Mus musculus Dual specificity protein phosphatase 12 (Dusp12) [Q9D0T2]

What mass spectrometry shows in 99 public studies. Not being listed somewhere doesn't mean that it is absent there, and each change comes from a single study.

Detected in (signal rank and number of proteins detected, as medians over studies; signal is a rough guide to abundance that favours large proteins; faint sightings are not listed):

• oocytes [no. 1100 of 3900 (3 studies, 930 to 2400)]
• mini-oocytes [no. 1400 of 6000 (1 study)]
• full-grown oocytes [no. 1600 of 3800 (2 studies, 1400 to 1900)]
• Th17 cells [no. 2200 of 6000 (1 study)]
• blood myeloid cells [no. 2500 of 6000 (1 study)]
• Th2 cells [no. 2800 of 7200 (1 study)]
• spermatocytes [no. 3000 of 7000 (1 study)]
• primary myoblasts [no. 2900 of 6000 (1 study)]
• colon [no. 3700 of 9400 (2 studies, 2700 to 4700)]
• morula [no. 2200 of 3300 (1 study)]
• blood progenitor cells [no. 3500 of 8300 (1 study)]
• small cell lung cancer cells [no. 3100 of 5700 (1 study)]
• BV-2 cells [no. 3700 of 8100 (1 study)]
• immortalized bone marrow-derived macrophages [no. 3100 of 5700 (2 studies, 2000 to 4300)]
• immortalized macrophages [no. 2900 of 4900 (1 study)]
• ML-1 cells [no. 3600 of 7100 (1 study)]
• embryonic stem cells [no. 3100 of 5300 (14 studies, middle half 2800 to 3600)]
• Hepa 1-6 cells [no. 3800 of 7800 (1 study)]
• Ba/F3 cells [no. 3300 of 5700 (1 study)]
• activated B cells [no. 4000 of 7800 (2 studies)]
• ovary [no. 4000 of 7900 (1 study)]
• BMA3.1A7 cells [no. 3400 of 5500 (1 study)]
• hippocampal neurons [no. 4100 of 8000 (1 study)]
• embryonic fibroblasts [no. 3900 of 6900 (9 studies, middle half 3200 to 4400)]
• T cells [no. 4000 of 7400 (1 study)]
• CGR8 cells [no. 3600 of 6000 (1 study)]
• MutuDC cells [no. 3700 of 6400 (1 study)]
• mIMCD3 cells [no. 3500 of 5500 (1 study)]
• hepatoma cells [no. 4400 of 8600 (1 study)]
• anterior presomitic mesoderm [no. 4100 of 7500 (1 study)]
• striatum [no. 3400 of 5100 (1 study)]
• LM3 cells [no. 3600 of 5800 (1 study)]
• CD8+ T cells [no. 4000 of 7100 (3 studies, 3400 to 4800)]
• gastruloids [no. 3400 of 5000 (1 study)]
• somites [no. 4200 of 7500 (1 study)]
• spinal cord macrophages [no. 4400 of 8400 (1 study)]
• bone marrow-derived macrophages [no. 4400 of 7800 (1 study)]
• head [no. 3800 of 5800 (1 study)]
• B cells [no. 4200 of 7200 (2 studies, 3700 to 4700)]
• liver [no. 4300 of 7400 (8 studies, middle half 3700 to 4700)]
• neural progenitor cells [no. 4000 of 6300 (1 study)]
• E0771 cells [no. 3900 of 6000 (1 study)]
• RAW264.7 cells [no. 4000 of 6200 (1 study)]
• pluripotent stem cells [no. 4300 of 7000 (1 study)]
• brain [no. 4700 of 8000 (2 studies, 3500 to 5900)]
• MH22a cells [no. 4200 of 6300 (1 study)]
• microglia [no. 4900 of 8500 (2 studies, 4600 to 5200)]
• posterior presomitic mesoderm [no. 4600 of 7400 (1 study)]
• mast cells [no. 4500 of 6600 (1 study)]
• lung [no. 5500 of 9700 (1 study)]
• pancreas [no. 4900 of 7900 (1 study)]
• IMG microglial cells [no. 5000 of 7700 (2 studies, 5000 to 5100)]
• B16-F10 cells [no. 5000 of 7400 (1 study)]
• hippocampus [no. 5300 of 8400 (1 study)]
• spleen [no. 5500 of 8800 (2 studies, 5500 to 5600)]
• spinal cord stem cell cultures [no. 5200 of 7700 (1 study)]
• cortical neurons [no. 5600 of 8600 (1 study)]
• MIN6 cells [no. 5600 of 8300 (1 study)]

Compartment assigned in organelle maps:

• cytoplasm [liver]

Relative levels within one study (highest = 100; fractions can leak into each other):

• BV-2 cells 100, microglia 19, cultured microglia 14
• fractions of neural stem cells: cytosol 100, whole 34, nucleus 17

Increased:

• primary B cells from mouse lymph nodes, activated in culture; LPS + IL-4 stimulation vs naive: 3.7-fold (n=3)
• primary B cells from mouse lymph nodes; activated vs naive: 1.9-fold (n=3)
• CD19+ B cells sorted from lymph nodes of adult C57BL/6 mice; LPS and IL-4 (24 h) vs naive: 2.1-fold (n=3)
• B cells purified from lymph nodes of adult C57BL/6 mice; anti-CD40 + IL-4 (40 h) vs naive: 2.1-fold (n=3)
• B cells purified from lymph nodes of adult C57BL/6 mice; anti-IgM (40 h) vs naive: 1.9-fold (n=3)
• B cells purified from lymph nodes of adult C57BL/6 mice; anti-IgM + anti-CD40 (40 h) vs naive: 2.2-fold (n=3)
• B cells purified from lymph nodes of adult C57BL/6 mice; anti-IgM + anti-CD40 + IL-4 (40 h) vs naive: 2.4-fold (n=3)
• B cells purified from lymph nodes of adult C57BL/6 mice; anti-IgM + IL-4 (40 h) vs naive: 2.3-fold (n=3)
• CD8+ T cells from wild-type mice; CD3/CD28 stimulation for 48 h vs not stimulated, Foxk1 knockout: 2.5-fold (n=4)
• epiblast-like cells differentiated for 48 h from mouse J1 embryonic stem cells vs naive mouse J1 embryonic stem cells cultured in 2i/LIF; epiblast-like cells (48 h differentiation) vs naive embryonic stem cells, both wild type: 2.2-fold (n=3)
• immortalized mouse macrophages with CRISPR MARCKS knockout; LPS (24 h) vs untreated, in MARCKS knockout cells: 1.8-fold (n=3)
• mouse kidney medullary (KM) cells; ethanol vs untreated, in Bbs4 knockout cells: quantified only in Bbs4 KO EtOH (n=3)

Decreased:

• blastocysts from C57BL/6J female x PWK/PhJ male mice, cultured in vitro from 8-cell embryos vs full-grown oocytes of C57BL/6J female mice; blastocyst vs full-grown oocyte: 3.5-fold (n=2)
• brain of C57BL/6J mice; 4 weeks vs 1 week of age: 1.9-fold (n=9)
• mouse embryonic fibroblasts and early iPSC colonies during reprogramming with Yamanaka factors; CYLD-deficient vs wild-type, day 3 of reprogramming: 2.5-fold (n=3)
• mouse embryonic fibroblasts and early iPSC colonies during reprogramming with Yamanaka factors; CYLD-deficient vs wild-type, day 4 of reprogramming: 1.6-fold (n=3)
• hippocampus of 10-week-old male mice; CMTR1 conditional knockout (Emx1-Cre) vs wild type: 1.4-fold (n=4)
• RAW264.7-Dox-Cas9 mouse macrophage cells with Cas9 induced by doxycycline; LPS vs untreated, in ROSA control knockout cells: 1.6-fold (n=3)
• sorted male germ cells from mouse testis; zygotene vs leptotene spermatocytes: 2.1-fold (n=3)
• sorted male germ cells from mouse testis; early pachytene vs zygotene spermatocytes: 1.9-fold (n=3)

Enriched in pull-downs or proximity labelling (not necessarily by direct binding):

• TRAP eluates from hearts of RiboTag mice; HA ribosome pull-down vs control without HA, sham surgery: quantified only in Sham HA (n=4)
• TRAP eluates from hearts of RiboTag mice; HA ribosome pull-down vs control without HA, after transverse aortic constriction: quantified only in TAC HA (n=4)
• biotinylated proteins captured from hippocampal CA1 pyramidal neurons of mice; PSD95 intrabody-TurboID vs control TurboID, AppNL-G-F mice, 6 months: quantified only in APP 6m PSD95 (n=4)

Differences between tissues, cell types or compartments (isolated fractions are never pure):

• Mus musculus nuclear extract; kidney vs liver, ZT7: 2.6-fold lower (n=3)
• Mus musculus nuclear extract; kidney vs liver, ZT10: 2.1-fold lower (n=3)
• mouse neural stem cells; nucleus vs cytosol: 4.8-fold lower (n=4)